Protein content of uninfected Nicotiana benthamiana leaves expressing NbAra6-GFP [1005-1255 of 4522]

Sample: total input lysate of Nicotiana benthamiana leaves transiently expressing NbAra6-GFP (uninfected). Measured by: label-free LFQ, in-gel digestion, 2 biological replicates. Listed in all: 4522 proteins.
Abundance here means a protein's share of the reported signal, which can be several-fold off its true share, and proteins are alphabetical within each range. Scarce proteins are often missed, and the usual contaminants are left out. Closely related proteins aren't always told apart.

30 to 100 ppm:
{"Gene or accession": "NbD000868.1", "Protein name": "glutathione S-transferase (XP_009789274.1)"}
{"Gene or accession": "NbD000886.1", "Protein name": "serine hydroxymethyltransferase, mitochondrial-like (XP_016443054.1)"}
{"Gene or accession": "NbD001204.1", "Protein name": "uncharacterized protein LOC104244694 (XP_009798467.1)"}
{"Gene or accession": "NbD001279.1", "Protein name": "protoporphyrinogen oxidase, chloroplastic isoform X1 (XP_009763738.1)"}
{"Gene or accession": "NbD001471.1", "Protein name": "ferritin-1, chloroplastic (XP_019231012.1)"}
{"Gene or accession": "NbD001579.1", "Protein name": "NADH dehydrogenase subunit 9 (mitochondrion) (YP_173479.1)"}
{"Gene or accession": "NbD002368.1", "Protein name": "cytochrome b5-like (XP_016505311.1)"}
{"Gene or accession": "NbD002548.1", "Protein name": "photosynthetic NDH subunit of subcomplex B 5, chloroplastic-like (XP_016460186.1)"}
{"Gene or accession": "NbD002601.1", "Protein name": "NADH dehydrogenase [ubiquinone] iron-sulfur protein 1, mitochondrial (XP_009758542.1)"}
{"Gene or accession": "NbD002738.1", "Protein name": "coatomer subunit epsilon-1-like (XP_016461833.1)"}
{"Gene or accession": "NbD003000.1", "Protein name": "macrophage migration inhibitory factor homolog (XP_016438614.1)"}
{"Gene or accession": "NbD003230.1", "Protein name": "NAD(P)H-quinone oxidoreductase subunit S, chloroplastic-like (XP_016515802.1)"}
{"Gene or accession": "NbD003233.1", "Protein name": "nucleoside diphosphate kinase 3-like (XP_019261349.1)"}
{"Gene or accession": "NbD003332.1", "Protein name": "thylakoid lumenal 17.9 kDa protein, chloroplastic (XP_009771223.1)"}
{"Gene or accession": "NbD004020.1", "Protein name": "monodehydroascorbate reductase 5, mitochondrial isoform X2 (XP_019236480.1)"}
{"Gene or accession": "NbD004973.1", "Protein name": "NADH-cytochrome b5 reductase-like protein (XP_019245723.1)"}
{"Gene or accession": "NbD005168.1", "Protein name": "asparagine synthetase [glutamine-hydrolyzing]-like (XP_016496738.1)"}
{"Gene or accession": "NbD005751.1", "Protein name": "eukaryotic translation initiation factor 3 subunit G-like (XP_016512219.1)"}
{"Gene or accession": "NbD006057.1", "Protein name": "NADH dehydrogenase [ubiquinone] 1 beta subcomplex subunit 3-B-like (XP_016469560.1)"}
{"Gene or accession": "NbD006348.1", "Protein name": "profilin-2 (XP_019251991.1)"}
{"Gene or accession": "NbD006596.1", "Protein name": "psbP domain-containing protein 5, chloroplastic (XP_019263298.1)"}
{"Gene or accession": "NbD006798.1", "Protein name": "sm-like protein LSM36B (XP_019254355.1)"}
{"Gene or accession": "NbD006872.1", "Protein name": "rhodanese-like domain-containing protein 4, chloroplastic (XP_009789972.1)"}
{"Gene or accession": "NbD007092.1", "Protein name": "mitochondrial outer membrane protein porin 2-like (XP_019223882.1)"}
{"Gene or accession": "NbD007165.1", "Protein name": "cysteine proteinase inhibitor A-like (XP_019224001.1)"}
{"Gene or accession": "NbD007938.1", "Protein name": "alpha-glucan phosphorylase, H isozyme (XP_016501666.1)"}
{"Gene or accession": "NbD008195.1", "Protein name": "phospho-2-dehydro-3-deoxyheptonate aldolase 2, chloroplastic-like (XP_019260275.1)"}
{"Gene or accession": "NbD008596.1", "Protein name": "uncharacterized protein LOC107791394 (XP_016468943.1)"}
{"Gene or accession": "NbD009137.1", "Protein name": "pyrroline-5-carboxylate reductase (XP_019228572.1)"}
{"Gene or accession": "NbD009578.1", "Protein name": "peptidyl-prolyl cis-trans isomerase FKBP17-2, chloroplastic-like (XP_019226706.1)"}
{"Gene or accession": "NbD009771.1", "Protein name": "lipoxygenase homology domain-containing protein 1-like (XP_016472500.1)"}
{"Gene or accession": "NbD010076.1", "Protein name": "nascent polypeptide-associated complex subunit alpha-like protein 2 (XP_019227180.1)"}
{"Gene or accession": "NbD010124.1", "Protein name": "uncharacterized protein LOC107822436 (XP_016504472.1)"}
{"Gene or accession": "NbD010296.1", "Protein name": "pyruvate kinase, cytosolic isozyme-like (XP_016454721.1)"}
{"Gene or accession": "NbD010422.1", "Protein name": "mitochondrial import receptor subunit TOM40-1-like (XP_016453103.1)"}
{"Gene or accession": "NbD010517.1", "Protein name": "60S ribosomal protein L28-1-like (XP_016489954.1)"}
{"Gene or accession": "NbD010796.1", "Protein name": "40S ribosomal protein S19-3 (XP_009616597.1)"}
{"Gene or accession": "NbD010800.1", "Protein name": "acetylglutamate kinase, chloroplastic-like (XP_016482712.1)"}
{"Gene or accession": "NbD010804.1", "Protein name": "40S ribosomal protein S18 (XP_019262173.1)"}
{"Gene or accession": "NbD010942.1", "Protein name": "probable histone H2AXb (XP_019231862.1)"}
{"Gene or accession": "NbD011310.1", "Protein name": "quinone oxidoreductase PIG3 (XP_019259142.1)"}
{"Gene or accession": "NbD011585.1", "Protein name": "uncharacterized protein LOC107809774 (XP_016489950.1)"}
{"Gene or accession": "NbD011628.1", "Protein name": "cathepsin B-like isoform X1 (XP_019228152.1)"}
{"Gene or accession": "NbD011646.1", "Protein name": "fruit protein pKIWI502-like (XP_016440667.1)"}
{"Gene or accession": "NbD012265.1", "Protein name": "elongation factor 1-gamma 2-like isoform X2 (XP_016509962.1)"}
{"Gene or accession": "NbD012737.1", "Protein name": "thioredoxin-like 2, chloroplastic (XP_019247603.1)"}
{"Gene or accession": "NbD013687.1", "Protein name": "reticulon-like protein B5 (XP_016442312.1)"}
{"Gene or accession": "NbD013869.1", "Protein name": "40S ribosomal protein S6 (XP_019234073.1)"}
{"Gene or accession": "NbD014118.1", "Protein name": "50S ribosomal protein L10, chloroplastic-like (XP_016436266.1)"}
{"Gene or accession": "NbD014131.2", "Protein name": "peptidyl-prolyl cis-trans isomerase FKBP19, chloroplastic-like isoform X1 (XP_016512504.1)"}
{"Gene or accession": "NbD014268.1", "Protein name": "40S ribosomal protein S17 (XP_019241484.1)"}
{"Gene or accession": "NbD014434.1", "Protein name": "thioredoxin Y1, chloroplastic-like (XP_016508402.1)"}
{"Gene or accession": "NbD014955.1", "Protein name": "NAD(P)H:quinone oxidoreductase (XP_019230566.1)"}
{"Gene or accession": "NbD015073.1", "Protein name": "ATP phosphoribosyltransferase 2, chloroplastic-like (XP_016469937.1)"}
{"Gene or accession": "NbD016496.1", "Protein name": "endochitinase EP3-like (XP_016454693.1)"}
{"Gene or accession": "NbD016857.1", "Protein name": "protein GrpE-like isoform X1 (XP_016493024.1)"}
{"Gene or accession": "NbD016875.1", "Protein name": "proteasome subunit alpha type-5 (XP_016462786.1)"}
{"Gene or accession": "NbD017091.1", "Protein name": "50S ribosomal protein L24, chloroplastic-like (XP_016479261.1)"}
{"Gene or accession": "NbD017761.1", "Protein name": "serine carboxypeptidase II-2 (XP_019231649.1)"}
{"Gene or accession": "NbD018194.1", "Protein name": "probable carboxylesterase 120 (XP_016473898.1)"}
{"Gene or accession": "NbD018372.1", "Protein name": "uncharacterized protein LOC107808286 (XP_016488279.1)"}
{"Gene or accession": "NbD018589.1", "Protein name": "COBW domain-containing protein 1-like (XP_019258810.1)"}
{"Gene or accession": "NbD018720.1", "Protein name": "21 kDa protein-like isoform X2 (XP_016492542.1)"}
{"Gene or accession": "NbD018739.1", "Protein name": "hypersensitive-induced response protein 4 (XP_009593153.1)"}
{"Gene or accession": "NbD018815.1", "Protein name": "thioredoxin-like (XP_016498761.1)"}
{"Gene or accession": "NbD019138.1", "Protein name": "Aminocyclopropanecarboxylate oxidase (BAR72288.1)"}
{"Gene or accession": "NbD019354.1", "Protein name": "uncharacterized protein LOC107788299 (XP_016465459.1)"}
{"Gene or accession": "NbD019402.1", "Protein name": "60S acidic ribosomal protein P2A-like (XP_019249933.1)"}
{"Gene or accession": "NbD019539.1", "Protein name": "proteasome subunit beta type-3-A-like (XP_016498533.1)"}
{"Gene or accession": "NbD019643.1", "Protein name": "rhodanese-like domain-containing protein 11, chloroplastic (XP_019263369.1)"}
{"Gene or accession": "NbD019961.1", "Protein name": "red chlorophyll catabolite reductase, chloroplastic (XP_019230096.1)"}
{"Gene or accession": "NbD020443.1", "Protein name": "allene oxide cyclase 4, chloroplastic-like (XP_016442104.1)"}
{"Gene or accession": "NbD020476.1", "Protein name": "uncharacterized protein LOC107808755 isoform X1 (XP_016488807.1)"}
{"Gene or accession": "NbD020688.1", "Protein name": "peroxiredoxin-2E-2, chloroplastic (XP_019250813.1)"}
{"Gene or accession": "NbD021245.1", "Protein name": "ras-related protein RABA2a (XP_016495042.1)"}
{"Gene or accession": "NbD021703.1", "Protein name": "uncharacterized protein LOC109224875 (XP_019244982.1)"}
{"Gene or accession": "NbD021885.1", "Protein name": "2-hydroxyisoflavanone dehydratase-like (XP_019226401.1)"}
{"Gene or accession": "NbD022302.1", "Protein name": "probable N-acetyl-gamma-glutamyl-phosphate reductase, chloroplastic (XP_016459003.1)"}
{"Gene or accession": "NbD022422.1", "Protein name": "pyruvate dehydrogenase E1 component subunit alpha, mitochondrial-like (XP_019226071.1)"}
{"Gene or accession": "NbD022660.1", "Protein name": "methionine aminopeptidase 1B, chloroplastic (XP_019259301.1)"}
{"Gene or accession": "NbD022796.1", "Protein name": "macrophage migration inhibitory factor homolog (XP_016465569.1)"}
{"Gene or accession": "NbD023085.1", "Protein name": "glycolipid transfer protein 1 (XP_019248289.1)"}
{"Gene or accession": "NbD023333.1", "Protein name": "histone H2A-like (XP_016478327.1)"}
{"Gene or accession": "NbD023450.1", "Protein name": "60S ribosomal protein L21-1 (XP_019243085.1)"}
{"Gene or accession": "NbD023525.1", "Protein name": "cysteine proteinase inhibitor 1-like (XP_016487404.1)"}
{"Gene or accession": "NbD023675.1", "Protein name": "probable NADH dehydrogenase [ubiquinone] 1 alpha subcomplex subunit 12 (XP_019223605.1)"}
{"Gene or accession": "NbD023909.1", "Protein name": "heat shock 70 kDa protein, mitochondrial (XP_016451212.1)"}
{"Gene or accession": "NbD024085.1", "Protein name": "ACT domain-containing protein ACR12-like (XP_016499843.1)"}
{"Gene or accession": "NbD024754.1", "Protein name": "60S ribosomal protein L35-like isoform X2 (XP_009790725.1)"}
{"Gene or accession": "NbD025066.1", "Protein name": "AAA-ATPase At3g50940-like (XP_016452706.1)"}
{"Gene or accession": "NbD025143.1", "Protein name": "14-3-3 protein 9 (XP_019250548.1)"}
{"Gene or accession": "NbD025385.1", "Protein name": "succinate dehydrogenase [ubiquinone] flavoprotein subunit 1, mitochondrial isoform X2 (XP_009794665.1)"}
{"Gene or accession": "NbD025467.1", "Protein name": "pectinesterase-like (XP_009771845.1)"}
{"Gene or accession": "NbD025984.1", "Protein name": "uncharacterized protein LOC107797753 (XP_016476164.1)"}
{"Gene or accession": "NbD026080.1", "Protein name": "alanine aminotransferase 2-like (XP_016473669.1)"}
{"Gene or accession": "NbD026091.1", "Protein name": "40S ribosomal protein S15 (XP_019253620.1)"}
{"Gene or accession": "NbD026342.1", "Protein name": "cytochrome c6, chloroplastic isoform X1 (XP_019228274.1)"}
{"Gene or accession": "NbD026471.1", "Protein name": "uncharacterized protein LOC109216105 (XP_019235782.1)"}
{"Gene or accession": "NbD026654.1", "Protein name": "uncharacterized protein LOC109223487 (XP_019243361.1)"}
{"Gene or accession": "NbD026891.1", "Protein name": "serine carboxypeptidase-like 51 (XP_019263684.1)"}
{"Gene or accession": "NbD027077.1", "Protein name": "aldehyde dehydrogenase family 7 member B4-like (XP_016475284.1)"}
{"Gene or accession": "NbD028191.1", "Protein name": "glycerophosphodiester phosphodiesterase GDPDL3-like (XP_019224116.1)"}
{"Gene or accession": "NbD028466.1", "Protein name": "uncharacterized protein LOC109217257 (XP_019237032.1)"}
{"Gene or accession": "NbD029164.1", "Protein name": "uncharacterized protein LOC107780098 (XP_016456104.1)"}
{"Gene or accession": "NbD029200.1", "Protein name": "40S ribosomal protein S20-2 (XP_019266810.1)"}
{"Gene or accession": "NbD029342.1", "Protein name": "uncharacterized protein LOC107764665 (XP_016438755.1)"}
{"Gene or accession": "NbD029394.1", "Protein name": "dihydrolipoyllysine-residue succinyltransferase component of 2-oxoglutarate dehydrogenase complex 1, mitochondrial-like (XP_016479453.1)"}
{"Gene or accession": "NbD029721.1", "Protein name": "putative methyltransferase DDB_G0268948 (XP_016509640.1)"}
{"Gene or accession": "NbD029956.1", "Protein name": "probable small nuclear ribonucleoprotein F (XP_019255711.1)"}
{"Gene or accession": "NbD030042.1", "Protein name": "fasciclin-like arabinogalactan protein 2 (XP_016455308.1)"}
{"Gene or accession": "NbD030316.1", "Protein name": "protein TIC 20-II, chloroplastic (XP_009791046.1)"}
{"Gene or accession": "NbD030668.1", "Protein name": "9-divinyl ether synthase (XP_016478324.1)"}
{"Gene or accession": "NbD031114.1", "Protein name": "8-hydroxygeraniol dehydrogenase-like (XP_016448442.1)"}
{"Gene or accession": "NbD031742.1", "Protein name": "aquaporin PIP2-4-like (XP_016437196.1)"}
{"Gene or accession": "NbD031833.1", "Protein name": "small nuclear ribonucleoprotein Sm D2-like (XP_016496127.1)"}
{"Gene or accession": "NbD031906.1", "Protein name": "40S ribosomal protein S3a (XP_019247516.1)"}
{"Gene or accession": "NbD031931.1", "Protein name": "nuclear transport factor 2-like isoform X1 (XP_016452520.1)"}
{"Gene or accession": "NbD031940.1", "Protein name": "thioredoxin-like protein Clot (XP_016476266.1)"}
{"Gene or accession": "NbD031995.1", "Protein name": "cytochrome c oxidase subunit 6b-3 (XP_019258363.1)"}
{"Gene or accession": "NbD032107.1", "Protein name": "uracil phosphoribosyltransferase (XP_019250445.1)"}
{"Gene or accession": "NbD032166.1", "Protein name": "cytochrome b561 and DOMON domain-containing protein At3g25290-like (XP_016445892.1)"}
{"Gene or accession": "NbD032198.1", "Protein name": "probable aquaporin TIP1-1 (XP_016496082.1)"}
{"Gene or accession": "NbD032603.1", "Protein name": "protein plastid transcriptionally active 16, chloroplastic (XP_019233593.1)"}
{"Gene or accession": "NbD032700.1", "Protein name": "aldehyde dehydrogenase (XP_019247696.1)"}
{"Gene or accession": "NbD032745.1", "Protein name": "rhodanese-like domain-containing protein 10 (XP_016457875.1)"}
{"Gene or accession": "NbD032831.1", "Protein name": "lipoxygenase homology domain-containing protein 1-like (XP_016506888.1)"}
{"Gene or accession": "NbD033431.1", "Protein name": "uncharacterized protein LOC109234323 isoform X1 (XP_019255803.1)"}
{"Gene or accession": "NbD033590.1", "Protein name": "uncharacterized protein At2g37660, chloroplastic-like (XP_016505418.1)"}
{"Gene or accession": "NbD033639.1", "Protein name": "uncharacterized protein LOC107783329 (XP_016459781.1)"}
{"Gene or accession": "NbD033971.1", "Protein name": "non-specific lipid-transfer protein 2-like (XP_009777694.1)"}
{"Gene or accession": "NbD034030.1", "Protein name": "2-alkenal reductase (NADP( )-dependent) (XP_009782873.1)"}
{"Gene or accession": "NbD034241.1", "Protein name": "L-ascorbate peroxidase 3, peroxisomal (XP_016501429.1)"}
{"Gene or accession": "NbD034735.1", "Protein name": "V-type proton ATPase subunit d2 (XP_019252055.1)"}
{"Gene or accession": "NbD035529.1", "Protein name": "protein TIC 55, chloroplastic (XP_019261560.1)"}
{"Gene or accession": "NbD035825.1", "Protein name": "proteasome subunit alpha type-1-B-like (XP_009771200.1)"}
{"Gene or accession": "NbD035885.1", "Protein name": "BAHD acyltransferase DCR (XP_019238065.1)"}
{"Gene or accession": "NbD036110.1", "Protein name": "acyl carrier protein 2, mitochondrial-like (XP_009598879.1)"}
{"Gene or accession": "NbD036458.1", "Protein name": "probable phospholipid hydroperoxide glutathione peroxidase (XP_019264669.1)"}
{"Gene or accession": "NbD036509.1", "Protein name": "glutamate-1-semialdehyde 2,1-aminomutase, chloroplastic (XP_019231458.1)"}
{"Gene or accession": "NbD036673.1", "Protein name": "miraculin-like (XP_016451306.1)"}
{"Gene or accession": "NbD036727.1", "Protein name": "dynamin-2A-like (XP_016447760.1)"}
{"Gene or accession": "NbD037058.1", "Protein name": "probable 3-hydroxyisobutyrate dehydrogenase-like 1, mitochondrial (XP_016488908.1)"}
{"Gene or accession": "NbD037366.1", "Protein name": ""}
{"Gene or accession": "NbD037367.1", "Protein name": "probable NADH dehydrogenase [ubiquinone] 1 alpha subcomplex subunit 5, mitochondrial (XP_016501531.1)"}
{"Gene or accession": "NbD037556.1", "Protein name": "thioredoxin reductase NTRC-like (XP_016494308.1)"}
{"Gene or accession": "NbD037585.1", "Protein name": "UDP-sulfoquinovose synthase, chloroplastic-like (XP_016477137.1)"}
{"Gene or accession": "NbD037735.1", "Protein name": "NAD(P)H-quinone oxidoreductase subunit U, chloroplastic-like (XP_016457106.1)"}
{"Gene or accession": "NbD037761.1", "Protein name": "6,7-dimethyl-8-ribityllumazine synthase, chloroplastic (XP_009626758.1)"}
{"Gene or accession": "NbD038044.1", "Protein name": "universal stress protein PHOS32-like (XP_019235829.1)"}
{"Gene or accession": "NbD038065.1", "Protein name": "cysteine synthase (XP_019267385.1)"}
{"Gene or accession": "NbD039182.1", "Protein name": "NADH dehydrogenase [ubiquinone] iron-sulfur protein 8, mitochondrial (XP_016452428.1)"}
{"Gene or accession": "NbD039426.1", "Protein name": "26S proteasome non-ATPase regulatory subunit 14 homolog (XP_019232453.1)"}
{"Gene or accession": "NbD040009.1", "Protein name": "28 kDa ribonucleoprotein, chloroplastic (XP_019262668.1)"}
{"Gene or accession": "NbD040159.1", "Protein name": "chaperone protein ClpD, chloroplastic-like isoform X1 (XP_016454511.1)"}
{"Gene or accession": "NbD040718.1", "Protein name": "uncharacterized protein LOC108946218 (XP_018628448.1)"}
{"Gene or accession": "NbD040735.1", "Protein name": "sulfite reductase 1 [ferredoxin], chloroplastic (XP_019237566.1)"}
{"Gene or accession": "NbD041005.1", "Protein name": "probable phosphoribosylformylglycinamidine synthase, chloroplastic/mitochondrial (XP_016439977.1)"}
{"Gene or accession": "NbD041315.1", "Protein name": "3-isopropylmalate dehydratase large subunit-like (XP_009804995.1)"}
{"Gene or accession": "NbD041321.1", "Protein name": "chlorophyll a-b binding protein 40, chloroplastic (XP_016448162.1)"}
{"Gene or accession": "NbD041556.1", "Protein name": "ATP synthase subunit delta, mitochondrial (XP_016485792.1)"}
{"Gene or accession": "NbD041808.1", "Protein name": "quinone oxidoreductase-like (XP_016454916.1)"}
{"Gene or accession": "NbD041831.1", "Protein name": "26S proteasome regulatory subunit 4 homolog A-like (XP_019240585.1)"}
{"Gene or accession": "NbD041976.1", "Protein name": "NADH dehydrogenase [ubiquinone] flavoprotein 2, mitochondrial-like (XP_016500748.1)"}
{"Gene or accession": "NbD042373.1", "Protein name": "uncharacterized protein LOC107827535 (XP_016510174.1)"}
{"Gene or accession": "NbD042608.1", "Protein name": "aspartyl protease family protein At5g10770-like (XP_019243705.1)"}
{"Gene or accession": "NbD042743.1", "Protein name": "aldose 1-epimerase (XP_016481568.1)"}
{"Gene or accession": "NbD042964.1", "Protein name": "40S ribosomal protein S19-3-like (XP_019256164.1)"}
{"Gene or accession": "NbD042982.1", "Protein name": "ERBB-3 BINDING PROTEIN 1 (XP_016496376.1)"}
{"Gene or accession": "NbD043052.1", "Protein name": "protein TOC75-3, chloroplastic (XP_009622241.1)"}
{"Gene or accession": "NbD043094.1", "Protein name": "GDSL esterase/lipase At1g28590-like (XP_016443477.1)"}
{"Gene or accession": "NbD043511.1", "Protein name": "universal stress protein PHOS34 (XP_019253374.1)"}
{"Gene or accession": "NbD043671.1", "Protein name": "aspartate aminotransferase, mitochondrial (XP_019245189.1)"}
{"Gene or accession": "NbD044412.1", "Protein name": "uncharacterized protein LOC109242323 (XP_019264738.1)"}
{"Gene or accession": "NbD044683.1", "Protein name": "intracellular ribonuclease LX-like (XP_009793099.1)"}
{"Gene or accession": "NbD044924.1", "Protein name": "50S ribosomal protein L35, chloroplastic (XP_009623107.1)"}
{"Gene or accession": "NbD045071.1", "Protein name": "aspartate aminotransferase, cytoplasmic (XP_019263309.1)"}
{"Gene or accession": "NbD045081.1", "Protein name": "putative quinone-oxidoreductase homolog, chloroplastic (XP_019223479.1)"}
{"Gene or accession": "NbD045471.1", "Protein name": "probable tocopherol cyclase, chloroplastic (XP_009770568.1)"}
{"Gene or accession": "NbD045532.1", "Protein name": "isocitrate dehydrogenase"}
{"Gene or accession": "NbD045766.1", "Protein name": "uncharacterized protein LOC104121071 isoform X1 (XP_009631268.1)"}
{"Gene or accession": "NbD045939.1", "Protein name": "1-deoxy-D-xylulose 5-phosphate reductoisomerase, chloroplastic (XP_019261021.1)"}
{"Gene or accession": "NbD045995.1", "Protein name": "pyruvate dehydrogenase E1 component subunit beta-3, chloroplastic-like (XP_019252618.1)"}
{"Gene or accession": "NbD046155.1", "Protein name": "vesicle-associated membrane protein 711 (XP_009802045.1)"}
{"Gene or accession": "NbD046245.1", "Protein name": "uncharacterized protein LOC109243952 (XP_019266515.1)"}
{"Gene or accession": "NbD046924.1", "Protein name": "protein EMBRYO SAC DEVELOPMENT ARREST 3, chloroplastic (XP_016445729.1)"}
{"Gene or accession": "NbD047158.1", "Protein name": "60S ribosomal protein L26-1 (XP_019262447.1)"}
{"Gene or accession": "NbD047915.1", "Protein name": "ycf3-interacting protein 1, chloroplastic-like (XP_016484281.1)"}
{"Gene or accession": "NbD048422.1", "Protein name": "Partial, chlorophyll a-b binding protein 16, chloroplastic-like (XP_009628757.1)"}
{"Gene or accession": "NbD048690.1", "Protein name": "60S ribosomal protein L36-1-like (XP_019250759.1)"}
{"Gene or accession": "NbD048740.1", "Protein name": "cysteine-rich repeat secretory protein 55-like (XP_016467850.1)"}
{"Gene or accession": "NbD048826.1", "Protein name": "CBS domain-containing protein CBSX1, chloroplastic-like (XP_016482723.1)"}
{"Gene or accession": "NbD048871.1", "Protein name": "ferredoxin-dependent glutamate synthase, chloroplastic (XP_019254667.1)"}
{"Gene or accession": "NbD048892.1", "Protein name": "alanine--tRNA ligase-like (XP_016493978.1)"}
{"Gene or accession": "NbD048918.1", "Protein name": "uncharacterized protein LOC109228827 (XP_019249611.1)"}
{"Gene or accession": "NbD048952.1", "Protein name": "copper transport protein ATX1-like isoform X1 (XP_016434371.1)"}
{"Gene or accession": "NbD048979.1", "Protein name": "60S ribosomal protein L13a-4-like (XP_016477376.1)"}
{"Gene or accession": "NbD049114.1", "Protein name": "NADH--cytochrome b5 reductase 1 (XP_019233029.1)"}
{"Gene or accession": "NbD049164.1", "Protein name": "putative 4-hydroxy-4-methyl-2-oxoglutarate aldolase 2 (XP_019236690.1)"}
{"Gene or accession": "NbD049234.1", "Protein name": "NADH dehydrogenase [ubiquinone] 1 beta subcomplex subunit 8, mitochondrial (XP_019234658.1)"}
{"Gene or accession": "NbD049300.1", "Protein name": "uncharacterized protein LOC107782810 (XP_016459231.1)"}
{"Gene or accession": "NbD049428.1", "Protein name": "uncharacterized protein LOC109234596 (XP_019256191.1)"}
{"Gene or accession": "NbD049756.1", "Protein name": "glucose-6-phosphate isomerase 1, chloroplastic (XP_019247939.1)"}
{"Gene or accession": "NbD049922.1", "Protein name": "uncharacterized protein LOC104114149 (XP_009622823.1)"}
{"Gene or accession": "NbD050071.1", "Protein name": "dicarboxylate transporter 1, chloroplastic (XP_019223860.1)"}
{"Gene or accession": "NbD050556.1", "Protein name": "proteasome subunit beta type-4-like (XP_016461797.1)"}
{"Gene or accession": "NbD050616.1", "Protein name": "putative cytochrome c oxidase subunit 5b-like (XP_019265325.1)"}
{"Gene or accession": "NbD050862.1", "Protein name": "cytochrome c oxidase subunit 5C-2-like (XP_019246304.1)"}
{"Gene or accession": "NbD050972.1", "Protein name": "2-methyl-6-phytyl-1,4-hydroquinone methyltransferase, chloroplastic-like (XP_016470894.1)"}
{"Gene or accession": "NbD050976.1", "Protein name": "probable histone H2A variant 1 (XP_019230501.1)"}
{"Gene or accession": "NbD051144.1", "Protein name": "isocitrate dehydrogenase"}
{"Gene or accession": "NbD051549.1", "Protein name": "heme-binding-like protein At3g10130, chloroplastic (XP_016450342.1)"}
{"Gene or accession": "NbD051753.1", "Protein name": "Partial, NADH dehydrogenase subunit J (plastid) (NP_054502.1)"}
{"Gene or accession": "NbD052514.1", "Protein name": "uncharacterized protein LOC107822389 (XP_016504411.1)"}
{"Gene or accession": "NbE03054134.1", "Protein name": "uncharacterized protein LOC109223642 (XP_019243572.1)"}
{"Gene or accession": "NbE03054249.1", "Protein name": "pyruvate kinase 1, cytosolic-like (XP_016503432.1)"}
{"Gene or accession": "NbE03054627.1", "Protein name": "60S ribosomal protein L18-2-like (XP_019260607.1)"}
{"Gene or accession": "NbE03054665.1", "Protein name": "ATP synthase subunit epsilon, mitochondrial (XP_016436242.1)"}
{"Gene or accession": "NbE03055148.1", "Protein name": "nifU-like protein 1, chloroplastic (XP_016482288.1)"}
{"Gene or accession": "NbE03055540.1", "Protein name": "dicarboxylate transporter 2.1, chloroplastic (XP_019263913.1)"}
{"Gene or accession": "NbE03055649.1", "Protein name": "electron transfer flavoprotein subunit alpha, mitochondrial-like (XP_016495816.1)"}
{"Gene or accession": "NbE03055699.1", "Protein name": "calnexin homolog 1-like (XP_016510187.1)"}
{"Gene or accession": "NbE03055835.1", "Protein name": "photosynthetic NDH subunit of subcomplex B 4, chloroplastic (XP_019258044.1)"}
{"Gene or accession": "NbE03055879.1", "Protein name": "thioredoxin protein (AAS80319.1)"}
{"Gene or accession": "NbE03057219.1", "Protein name": "probable glutamyl endopeptidase, chloroplastic isoform X1 (XP_009774672.1)"}
{"Gene or accession": "NbE03057867.1", "Protein name": "uncharacterized protein LOC104211372 (XP_009758716.1)"}
{"Gene or accession": "NbE03058001.1", "Protein name": "ATP-dependent Clp protease proteolytic subunit 3, chloroplastic-like (XP_016514398.1)"}
{"Gene or accession": "NbE03058180.1", "Protein name": "MAP kinase (BAG50821.1)"}
{"Gene or accession": "NbE03058633.1", "Protein name": "uncharacterized protein LOC107817814 (XP_016499177.1)"}
{"Gene or accession": "NbE03058693.1", "Protein name": "defensin-like protein (XP_016515032.1)"}
{"Gene or accession": "NbE03058799.1", "Protein name": "NADH dehydrogenase [ubiquinone] 1 beta subcomplex subunit 9-like isoform X2 (XP_019242706.1)"}
{"Gene or accession": "NbE03058922.1", "Protein name": "uncharacterized protein LOC104217600 (XP_009766193.1)"}
{"Gene or accession": "NbE03059359.1", "Protein name": "probable L-ascorbate peroxidase 6, chloroplastic isoform X1 (XP_016469841.1)"}
{"Gene or accession": "NbE03059560.1", "Protein name": "uncharacterized protein LOC104234758 (XP_009786701.1)"}
{"Gene or accession": "NbE03060148.1", "Protein name": "26S protease regulatory subunit S10B homolog B (XP_019232980.1)"}
{"Gene or accession": "NbE03060888.1", "Protein name": "uncharacterized protein LOC107816208 isoform X2 (XP_016497389.1)"}
{"Gene or accession": "NbE03061505.1", "Protein name": "suberization-associated anionic peroxidase-like (XP_009757217.1)"}
{"Gene or accession": "NbE05063224.1", "Protein name": "aminoacyl tRNA synthase complex-interacting multifunctional protein 1 (XP_019254464.1)"}
{"Gene or accession": "NbE05063403.1", "Protein name": "peptidyl-prolyl cis-trans isomerase FKBP20-2, chloroplastic (XP_019257115.1)"}
{"Gene or accession": "NbE05064017.1", "Protein name": "myosin heavy chain, cardiac muscle isoform-like (XP_016481995.1)"}
{"Gene or accession": "NbE05064318.1", "Protein name": "NADH dehydrogenase [ubiquinone] 1 alpha subcomplex subunit 9, mitochondrial (XP_019225724.1)"}
{"Gene or accession": "NbE05064892.1", "Protein name": "peptidyl-prolyl cis-trans isomerase CYP19-4-like (XP_019266642.1)"}
{"Gene or accession": "NbE05065390.1", "Protein name": "cinnamoyl-CoA reductase 1-like (XP_009618541.2)"}
{"Gene or accession": "NbE05066062.1", "Protein name": "protein translocase subunit SECA1, chloroplastic (XP_019244306.1)"}
{"Gene or accession": "NbE05066380.1", "Protein name": "carbamoyl-phosphate synthase large chain, chloroplastic-like (XP_016505383.1)"}
{"Gene or accession": "NbE05068869.1", "Protein name": "ribosomal protein S7 (plastid) (NP_054569.1)"}
{"Gene or accession": "NbE44069221.1", "Protein name": "thylakoid lumenal 29 kDa protein, chloroplastic (XP_009804172.1)"}
{"Gene or accession": "NbE44070311.1", "Protein name": "14-3-3-like protein 16R (XP_019225398.1)"}
{"Gene or accession": "NbE44071995.1", "Protein name": "glyoxysomal fatty acid beta-oxidation multifunctional protein MFP-a (XP_009769326.1)"}
{"Gene or accession": "NbE44073349.1", "Protein name": "adenylate kinase 5, chloroplastic-like (XP_016454589.1)"}
{"Gene or accession": "NbE44074282.1", "Protein name": "sec-independent protein translocase protein TATA, chloroplastic (XP_019229154.1)"}
{"Gene or accession": "NbE44074339.1", "Protein name": "60S ribosomal protein L35-like isoform X2 (XP_009790725.1)"}